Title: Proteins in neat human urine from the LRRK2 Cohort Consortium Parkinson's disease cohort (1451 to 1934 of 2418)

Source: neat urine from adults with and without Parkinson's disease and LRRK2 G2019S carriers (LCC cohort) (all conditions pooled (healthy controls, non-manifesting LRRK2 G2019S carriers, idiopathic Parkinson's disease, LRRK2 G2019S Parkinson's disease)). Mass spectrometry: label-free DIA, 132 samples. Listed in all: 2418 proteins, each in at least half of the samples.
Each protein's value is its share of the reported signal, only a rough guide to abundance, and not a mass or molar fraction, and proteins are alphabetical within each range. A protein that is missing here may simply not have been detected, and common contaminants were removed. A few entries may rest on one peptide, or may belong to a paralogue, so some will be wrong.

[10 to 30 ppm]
gene	protein_name
ACE2	Angiotensin-converting enzyme 2
ACP1	Low molecular weight phosphotyrosine protein phosphatase
ADAM10	Disintegrin and metalloproteinase domain-containing protein 10
ADAMTS1	A disintegrin and metalloproteinase with thrombospondin motifs 1
ADGRB2	Adhesion G protein-coupled receptor B2
ADGRB3	Adhesion G protein-coupled receptor B3
ADGRG6	Adhesion G-protein coupled receptor G6
ADGRL2	Adhesion G protein-coupled receptor L2
ADGRL3	Adhesion G protein-coupled receptor L3
AGA	N(4)-(beta-N-acetylglucosaminyl)-L-asparaginase
AGRP	Agouti-related protein
AKR7L	Aflatoxin B1 aldehyde reductase member 4
ALCAM	CD166 antigen
ALDH7A1	Alpha-aminoadipic semialdehyde dehydrogenase
ALPI	Intestinal-type alkaline phosphatase
AMN	Protein amnionless
AMPH	Amphiphysin
ANGPTL6	Angiopoietin-related protein 6
ANXA10	Annexin A10
APOL1	Apolipoprotein L1
APRT	Adenine phosphoribosyltransferase
ARF3/ARF1	ADP-ribosylation factor 3
ARG1	Arginase-1
ARHGDIB	Rho GDP-dissociation inhibitor 2
ARL15	ADP-ribosylation factor-like protein 15
ARL3	ADP-ribosylation factor-like protein 3
ARRB1	Beta-arrestin-1
ARRDC1	Arrestin domain-containing protein 1
ARSF	Arylsulfatase F
ATF6B	Cyclic AMP-dependent transcription factor ATF-6 beta
ATP5F1A	ATP synthase F(1) complex subunit alpha, mitochondrial
ATP6V0A4	V-type proton ATPase 116 kDa subunit a 4
ATP6V1B2	V-type proton ATPase subunit B, brain isoform
ATP6V1E1	V-type proton ATPase subunit E 1
BAIAP2	BAR/IMD domain-containing adapter protein 2
BOLA2	BolA-like protein 2
BPNT1	3'(2'),5'-bisphosphate nucleotidase 1
BST1	ADP-ribosyl cyclase/cyclic ADP-ribose hydrolase 2
C11orf52	Uncharacterized protein C11orf52
C1R	Complement C1r subcomponent
C5	Complement C5
C8A	Complement component C8 alpha chain
C8G	Complement component C8 gamma chain
CA12	Carbonic anhydrase 12
CAB39	Calcium-binding protein 39
CAPN2	Calpain-2 catalytic subunit
CAPS	Calcyphosin
CCS	Copper chaperone for superoxide dismutase
CCT6A	T-complex protein 1 subunit zeta
CCT8	T-complex protein 1 subunit theta
CD2AP	CD2-associated protein
CD38	ADP-ribosyl cyclase/cyclic ADP-ribose hydrolase 1
CD47	Leukocyte surface antigen CD47
CD93	Complement component C1q receptor
CDA	Cytidine deaminase
CDH8	Cadherin-8
CHI3L1	Chitinase-3-like protein 1
CHMP4A	Charged multivesicular body protein 4a
CLCA4	Calcium-activated chloride channel regulator 4
CLEC10A	C-type lectin domain family 10 member A
CLEC5A	C-type lectin domain family 5 member A
CLEC9A	C-type lectin domain family 9 member A
CLPS	Colipase
CMPK1	UMP-CMP kinase
CNDP1	Beta-Ala-His dipeptidase
COMT	Catechol O-methyltransferase
CORO1A	Coronin-1A
CPNE5	Copine-5
CPNE8	Copine-8
CPPED1	Serine/threonine-protein phosphatase CPPED1
CRIP2	Cysteine-rich protein 2
CRIPTO/CRIPTO3	Protein Cripto
CRP	C-reactive protein
CTSF	Cathepsin F
CTSG	Cathepsin G
CUL1	Cullin-1
CXADR	Coxsackievirus and adenovirus receptor
CYBB	NADPH oxidase 2
CYSRT1	Cysteine-rich tail protein 1
CZIB	CXXC motif containing zinc binding protein
DAP	Death-associated protein 1
DBNL	Drebrin-like protein
DKK3	Dickkopf-related protein 3
DNAJC5	DnaJ homolog subfamily C member 5
DNER	Delta and Notch-like epidermal growth factor-related receptor
DSP	Desmoplakin
DSTN	Destrin
EDAR	Tumor necrosis factor receptor superfamily member EDAR
EFHD2	EF-hand domain-containing protein D2
EGFR	Epidermal growth factor receptor
EHD1	EH domain-containing protein 1
EIF4A1	Eukaryotic initiation factor 4A-I
EMC10	ER membrane protein complex subunit 10
EMCN	Endomucin
ENOPH1	Enolase-phosphatase E1
ENPP2	Autotaxin
EPDR1	Mammalian ependymin-related protein 1
EPHX2	Bifunctional epoxide hydrolase 2
F9	Coagulation factor IX
FCMR	Immunoglobulin mu Fc receptor
FGF9	Fibroblast growth factor 9
FLOT1	Flotillin-1
FLRT3	Leucine-rich repeat transmembrane protein FLRT3
FRK	Tyrosine-protein kinase FRK
FTL	Ferritin light chain
GALK1	Galactokinase
GALNT18	Polypeptide N-acetylgalactosaminyltransferase 18
GBE1	1,4-alpha-glucan-branching enzyme
GDF7	Growth/differentiation factor 7
GDPD3	Lysophospholipase D GDPD3
GK	Glycerol kinase
GMFB	Glia maturation factor beta
GNAI2	Guanine nucleotide-binding protein G(i) subunit alpha-2
GNPTG	N-acetylglucosamine-1-phosphotransferase subunit gamma
GP5	Platelet glycoprotein V
GPT	Alanine aminotransferase 1
GPX1	Glutathione peroxidase 1
GPX4	Phospholipid hydroperoxide glutathione peroxidase GPX4
GRHPR	Glyoxylate reductase/hydroxypyruvate reductase
HAAO	3-hydroxyanthranilate 3,4-dioxygenase
HEBP1	Heme-binding protein 1
HEPACAM2	HEPACAM family member 2
HLA-B	HLA class I histocompatibility antigen, B alpha chain
HLA-DMB	HLA class II histocompatibility antigen, DM beta chain
HMGA1	High mobility group protein HMG-I/HMG-Y
HMGB1	High mobility group protein B1
HNMT	Histamine N-methyltransferase
HNRNPA2B1	Heterogeneous nuclear ribonucleoproteins A2/B1
HNRNPD	Heterogeneous nuclear ribonucleoprotein D0
HOPX	Homeodomain-only protein
HPD	4-hydroxyphenylpyruvate dioxygenase
HPN	Serine protease hepsin
HSPA4	Heat shock 70 kDa protein 4
HSPE1	10 kDa heat shock protein, mitochondrial
HTRA3	Serine protease HTRA3
IDS	Iduronate 2-sulfatase
IDUA	Alpha-L-iduronidase
IGHV3-43	Immunoglobulin heavy variable 3-43
IGLV2-23	Immunoglobulin lambda variable 2-23
IL18	Interleukin-18
IL1R1	Interleukin-1 receptor type 1
IL2RB	Interleukin-2 receptor subunit beta
IQGAP1	Ras GTPase-activating-like protein IQGAP1
ISM2	Isthmin-2
ITGA3	Integrin alpha-3
ITGB4	Integrin beta-4
JAG1	Protein jagged-1
JAML	Junctional adhesion molecule-like
KITLG	Kit ligand
KLK10	Kallikrein-10
KLK6	Kallikrein-6
KLRD1	Natural killer cells antigen CD94
KPNB1	Importin subunit beta-1
KREMEN1	Kremen protein 1
KRT19	Keratin, type I cytoskeletal 19
LAMA2	Laminin subunit alpha-2
LBP	Lipopolysaccharide-binding protein
LGALS1	Galectin-1
LGALS7	Galectin-7
LGMN	Legumain
LHB	Lutropin subunit beta
LIFR	Leukemia inhibitory factor receptor
LILRB2	Leukocyte immunoglobulin-like receptor subfamily B member 2
LPL	Lipoprotein lipase
LRP12	Low-density lipoprotein receptor-related protein 12
LRRN4CL	LRRN4 C-terminal-like protein
LSR	Lipolysis-stimulated lipoprotein receptor
LTA4H	Leukotriene A-4 hydrolase
MANSC1	MANSC domain-containing protein 1
MARCKSL1	MARCKS-related protein
MDH2	Malate dehydrogenase, mitochondrial
MIOX	Inositol oxygenase
MITD1	MIT domain-containing protein 1
MLEC	Malectin
MRPL33	Large ribosomal subunit protein bL33m
MTHFD1	C-1-tetrahydrofolate synthase, cytoplasmic
MVP	Major vault protein
MYO1C	Unconventional myosin-Ic
NCAM2	Neural cell adhesion molecule 2
NCCRP1	F-box only protein 50
NDRG1	Protein NDRG1
NFASC	Neurofascin
NIT2	Omega-amidase NIT2
NME1	Nucleoside diphosphate kinase A
NPEPPS	Puromycin-sensitive aminopeptidase
NPHS1	Nephrin
NPHS2	Podocin
NPM1	Nucleophosmin
NRCAM	Neuronal cell adhesion molecule
NRP1	Neuropilin-1
NRXN3	Neurexin-3
NUCB2	Nucleobindin-2
OMG	Oligodendrocyte-myelin glycoprotein
OTUB1	Ubiquitin thioesterase OTUB1
OXSR1	Serine/threonine-protein kinase OSR1
PACSIN2	Protein kinase C and casein kinase substrate in neurons protein 2
PCDH19	Protocadherin-19
PCDH7	Protocadherin-7
PCDH9	Protocadherin-9
PCYOX1	Prenylcysteine oxidase 1
PDCD10	Programmed cell death protein 10
PEAR1	Platelet endothelial aggregation receptor 1
PFKL	ATP-dependent 6-phosphofructokinase, liver type
PGM1	Phosphoglucomutase-1
PGM2	Phosphopentomutase
PGRMC1	Membrane-associated progesterone receptor component 1
PHGDH	D-3-phosphoglycerate dehydrogenase
PKLR	Pyruvate kinase PKLR
PLOD3	Multifunctional procollagen lysine hydroxylase and glycosyltransferase LH3
PLXNB2	Plexin-B2
PNPO	Pyridoxine-5'-phosphate oxidase
PPA1	Inorganic pyrophosphatase
PPL	Periplakin
PPP1R16B	Protein phosphatase 1 regulatory inhibitor subunit 16B
PPP2R1A	Serine/threonine-protein phosphatase 2A 65 kDa regulatory subunit A alpha isoform
PRADC1	Protease-associated domain-containing protein 1
PRDX3	Thioredoxin-dependent peroxide reductase, mitochondrial
PRG4	Proteoglycan 4
PRSS27	Serine protease 27
PSAT1	Phosphoserine aminotransferase
PSMA2	Proteasome subunit alpha type-2
PSMA3	Proteasome subunit alpha type-3
PSMA6	Proteasome subunit alpha type-6
PSMB4	Proteasome subunit beta type-4
PSMB7	Proteasome subunit beta type-7
PSMD2	26S proteasome non-ATPase regulatory subunit 2
PTGFRN	Prostaglandin F2 receptor negative regulator
PTGR2	Prostaglandin reductase 2
PTPRD	Receptor-type tyrosine-protein phosphatase delta
PVRIG	Transmembrane protein PVRIG
RAB1A	Ras-related protein Rab-1A
RAB3B	Ras-related protein Rab-3B
RAB3D	Ras-related protein Rab-3D
RAB4A	Ras-related protein Rab-4A
RAB5A	Ras-related protein Rab-5A
RALA	Ras-related protein Ral-A
RALGPS2	Ras-specific guanine nucleotide-releasing factor RalGPS2
RAN	GTP-binding nuclear protein Ran
RCN1	Reticulocalbin-1
RCN3	Reticulocalbin-3
RENBP	N-acylglucosamine 2-epimerase
RHBDF2	Inactive rhomboid protein 2
RHOC	Rho-related GTP-binding protein RhoC
RNPEP	Aminopeptidase B
RPL28	Large ribosomal subunit protein eL28
RPL7A	Large ribosomal subunit protein eL8
RPS11	Small ribosomal subunit protein uS17
RTN4RL1	Reticulon-4 receptor-like 1
S100A16	Protein S100-A16
SAA4	Serum amyloid A-4 protein
SARG	Specifically androgen-regulated gene protein
SCEL	Sciellin
SCG2	Secretogranin-2
SEMA4B	Semaphorin-4B
SEMG1	Semenogelin-1
SEZ6L2	Seizure 6-like protein 2
SFRP1	Secreted frizzled-related protein 1
SHBG	Sex hormone-binding globulin
SHISA3	Protein shisa-3 homolog
SHISA8	Protein shisa-8
SIGLEC1	Sialoadhesin
SKP1	S-phase kinase-associated protein 1
SLC15A2	Solute carrier family 15 member 2
SLC17A3	Sodium-dependent phosphate transport protein 4
SLC22A8	Organic anion transporter 3
SLC23A1	Solute carrier family 23 member 1
SLC24A2	Sodium/potassium/calcium exchanger 2
SLC25A3	Solute carrier family 25 member 3
SLC44A4	Choline transporter-like protein 4
SLC5A10	Sodium/mannose cotransporter SLC5A10
SMO	Protein smoothened
SMPD1	Sphingomyelin phosphodiesterase
SNAP23	Synaptosomal-associated protein 23
SNCG	Gamma-synuclein
SNX18	Sorting nexin-18
SNX9	Sorting nexin-9
SPARC	SPARC
SPINK7	Serine protease inhibitor Kazal-type 7
SRL	Sarcalumenin
ST14	Suppressor of tumorigenicity 14 protein
ST3GAL6	Type 2 lactosamine alpha-2,3-sialyltransferase
STAB2	Stabilin-2
STIP1	Stress-induced-phosphoprotein 1
STK24	Serine/threonine-protein kinase 24
STK26	Serine/threonine-protein kinase 26
STX3	Syntaxin-3
STX4	Syntaxin-4
SVIP	Small VCP/p97-interacting protein
TAC3	Tachykinin-3
TACC2	Transforming acidic coiled-coil-containing protein 2
TCN1	Transcobalamin-1
TCTN3	Tectonic-3
TFG	Protein TFG
TFIP11	Tuftelin-interacting protein 11
TFPI	Tissue factor pathway inhibitor
TFPI2	Tissue factor pathway inhibitor 2
TFR2	Transferrin receptor protein 2
TGFBR3	Transforming growth factor beta receptor type 3
TLN1	Talin-1
TMBIM1	Protein lifeguard 3
TMED3	Transmembrane emp24 domain-containing protein 3
TMED9	Transmembrane emp24 domain-containing protein 9
TMPRSS11B	Transmembrane protease serine 11B
TMPRSS11D	Transmembrane protease serine 11D
TMPRSS11E	Transmembrane protease serine 11E
TOM1L1	TOM1-like protein 1
TOM1L2	TOM1-like protein 2
TPD52L2	Tumor protein D54
TPMT	Thiopurine S-methyltransferase
TPSB2/TPSAB1	Tryptase beta-2
TPT1	Translationally-controlled tumor protein
TRAV7	T cell receptor alpha variable 7
TRIP10	Cdc42-interacting protein 4
TUBA4A	Tubulin alpha-4A chain
TXNL1	Thioredoxin-like protein 1
UBQLN1	Ubiquilin-1
UEVLD	Ubiquitin-conjugating enzyme E2 variant 3
UGDH	UDP-glucose 6-dehydrogenase
UGP2	UTP--glucose-1-phosphate uridylyltransferase
UNC5C	Netrin receptor UNC5C
UPK3A	Uroplakin-3a
USP14	Ubiquitin carboxyl-terminal hydrolase 14
USP5	Ubiquitin carboxyl-terminal hydrolase 5
USP7	Ubiquitin carboxyl-terminal hydrolase 7
VIL1	Villin-1
VPS25	Vacuolar protein-sorting-associated protein 25
WASL	Actin nucleation-promoting factor WASL
YBX3	Y-box-binding protein 3
YES1	Tyrosine-protein kinase Yes
ZDHHC1	Palmitoyltransferase ZDHHC1
ZNF185	Zinc finger protein 185
ZYX	Zyxin

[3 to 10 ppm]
gene_name	description
ABHD14A	Protein ABHD14A
ACADM	Medium-chain specific acyl-CoA dehydrogenase, mitochondrial
ACTR1A	Alpha-centractin
ADAM22	Disintegrin and metalloproteinase domain-containing protein 22
ADH6	Alcohol dehydrogenase 6
AKR1B10	Aldo-keto reductase family 1 member B10
ANGPTL1	Angiopoietin-related protein 1
AOX1	Aldehyde oxidase
ARHGEF10L	Rho guanine nucleotide exchange factor 10-like protein
ARPC1A	Actin-related protein 2/3 complex subunit 1A
ARPC5L	Actin-related protein 2/3 complex subunit 5-like protein
ASPDH	Aspartate dehydrogenase domain-containing protein
ATP6V0D1	V-type proton ATPase subunit d 1
ATP6V1H	V-type proton ATPase subunit H
B3GNT3	N-acetyllactosaminide beta-1,3-N-acetylglucosaminyltransferase 3
BAG3	BAG family molecular chaperone regulator 3
BPIFB1	BPI fold-containing family B member 1
BPIFB2	BPI fold-containing family B member 2
C3AR1	C3a anaphylatoxin chemotactic receptor
CDH4	Cadherin-4
CES2	Cocaine esterase
CLASP2/CLASP1	CLIP-associating protein 2
COL4A6	Collagen alpha-6(IV) chain
COL8A1	Collagen alpha-1(VIII) chain
CORO1B	Coronin-1B
COX16	Cytochrome c oxidase assembly protein COX16 homolog, mitochondrial
CPB2	Carboxypeptidase B2
CSPP1	Centrosome and spindle pole-associated protein 1
CST2	Cystatin-SA
DNM2	Dynamin-2
DPP3	Dipeptidyl peptidase 3
EFHD1	EF-hand domain-containing protein D1
ELSPBP1	Epididymal sperm-binding protein 1
ENDOU	Uridylate-specific endoribonuclease
ENPP4	Bis(5'-adenosyl)-triphosphatase ENPP4
ENPP6	Glycerophosphocholine cholinephosphodiesterase ENPP6
ENSA	Alpha-endosulfine
EPS8L1	Epidermal growth factor receptor kinase substrate 8-like protein 1
ERO1A	ERO1-like protein alpha
FAM171A1	Protein FAM171A1
FAM234A	Protein FAM234A
FBN2	Fibrillin-2
FDPS	Farnesyl pyrophosphate synthase
FKBP4	Peptidyl-prolyl cis-trans isomerase FKBP4
FLOT2	Flotillin-2
FTH1	Ferritin heavy chain
GALNT1	Polypeptide N-acetylgalactosaminyltransferase 1
GCA	Grancalcin
GFUS	GDP-L-fucose synthase
GLTP	Glycolipid transfer protein
GMFG	Glia maturation factor gamma
GMPR2	GMP reductase 2
GORASP2	Golgi reassembly-stacking protein 2
GPD1L	Glycerol-3-phosphate dehydrogenase 1-like protein
GRB2	Growth factor receptor-bound protein 2
GUCA2B	Guanylate cyclase activator 2B
H1-0	Histone H1.0
HK3	Hexokinase-3
HNRNPK	Heterogeneous nuclear ribonucleoprotein K
HYOU1	Hypoxia up-regulated protein 1
IFT25	Intraflagellar transport protein 25 homolog
IGFL1	Insulin growth factor-like family member 1
IMPA1	Inositol monophosphatase 1
INHBB	Inhibin beta B chain
ITGAM	Integrin alpha-M
ITGB2	Integrin beta-2
KIAA1549	UPF0606 protein KIAA1549
KLK2	Kallikrein-2
LHPP	Phospholysine phosphohistidine inorganic pyrophosphate phosphatase
LILRB1	Leukocyte immunoglobulin-like receptor subfamily B member 1
LRBA	Lipopolysaccharide-responsive and beige-like anchor protein
LRRFIP1	Leucine-rich repeat flightless-interacting protein 1
LY75	Lymphocyte antigen 75
MEP1A	Meprin A subunit alpha
MGAT1	Alpha-1,3-mannosyl-glycoprotein 2-beta-N-acetylglucosaminyltransferase
MMP8	Neutrophil collagenase
MSRA	Mitochondrial peptide methionine sulfoxide reductase
MUC13	Mucin-13
MUC4	Mucin-4
MYRF	Myelin regulatory factor
NAPA	Alpha-soluble NSF attachment protein
NEDD8	Ubiquitin-like protein NEDD8
NOTCH2	Neurogenic locus notch homolog protein 2
NPR1	Atrial natriuretic peptide receptor 1
NUDT5	ADP-sugar pyrophosphatase
OLA1	Obg-like ATPase 1
PACSIN3	Protein kinase C and casein kinase substrate in neurons protein 3
PCMT1	Protein-L-isoaspartate(D-aspartate) O-methyltransferase
PILRA	Paired immunoglobulin-like type 2 receptor alpha
PLBD1	Phospholipase B-like 1
PLOD2	Procollagen-lysine,2-oxoglutarate 5-dioxygenase 2
PLXNB1	Plexin-B1
PPP1R7	Protein phosphatase 1 regulatory subunit 7
PROS1	Vitamin K-dependent protein S
PRSS23	Serine protease 23
PSMB1	Proteasome subunit beta type-1
PSMB2	Proteasome subunit beta type-2
PSMD9	26S proteasome non-ATPase regulatory subunit 9
PTPN13	Tyrosine-protein phosphatase non-receptor type 13
PTPRZ1	Receptor-type tyrosine-protein phosphatase zeta
RAB29	Ras-related protein Rab-7L1
RAB2A	Ras-related protein Rab-2A
RECK	Reversion-inducing cysteine-rich protein with Kazal motifs
REXO2	Oligoribonuclease, mitochondrial
RPL10A	Large ribosomal subunit protein uL1
RPL12	Large ribosomal subunit protein uL11
RPL23A	Large ribosomal subunit protein uL23
RPL35A	Large ribosomal subunit protein eL33
RPS2	Small ribosomal subunit protein uS5
RPS21	Small ribosomal subunit protein eS21
RPS28	Small ribosomal subunit protein eS28
RPS8	Small ribosomal subunit protein eS8
RPSA	Small ribosomal subunit protein uS2
RRAS2	Ras-related protein R-Ras2
SCRN2	Secernin-2
SELENOF	Selenoprotein F
SEMA7A	Semaphorin-7A
SERPINB2	Plasminogen activator inhibitor 2
SERPINB5	Serpin B5
SLC26A4	Pendrin
SLC2A2	Solute carrier family 2, facilitated glucose transporter member 2
SLC4A4	Electrogenic sodium bicarbonate cotransporter 1
SMARCA5	SWI/SNF-related matrix-associated actin-dependent regulator of chromatin subfamily A member 5
SNED1	Sushi, nidogen and EGF-like domain-containing protein 1
SPAG9	C-Jun-amino-terminal kinase-interacting protein 4
SPOCK3	Testican-3
SRSF2	Serine/arginine-rich splicing factor 2
STMN1	Stathmin
STXBP2	Syntaxin-binding protein 2
SUB1	Activated RNA polymerase II transcriptional coactivator p15
SUMO2	Small ubiquitin-related modifier 2
TCP1	T-complex protein 1 subunit alpha
TERB1	Telomere repeats-binding bouquet formation protein 1
TGM2	Protein-glutamine gamma-glutamyltransferase 2
THSD7A	Thrombospondin type-1 domain-containing protein 7A
TLR2	Toll-like receptor 2
TM2D3	TM2 domain-containing protein 3
TMA7	Translation machinery-associated protein 7
TMEM132A	Transmembrane protein 132A
TNFRSF19	Tumor necrosis factor receptor superfamily member 19
TNFRSF8	Tumor necrosis factor receptor superfamily member 8
TP53I3	Quinone oxidoreductase PIG3
TPD52	Tumor protein D52
TPM1	Tropomyosin alpha-1 chain
TREH	Trehalase
TSN	Translin
TTC38	Tetratricopeptide repeat protein 38
UBE2D3/UBE2D2	Ubiquitin-conjugating enzyme E2 D3
UBE2L3	Ubiquitin-conjugating enzyme E2 L3
VIT	Vitrin
WIPF2	WAS/WASL-interacting protein family member 2
ZFPL1	Zinc finger protein-like 1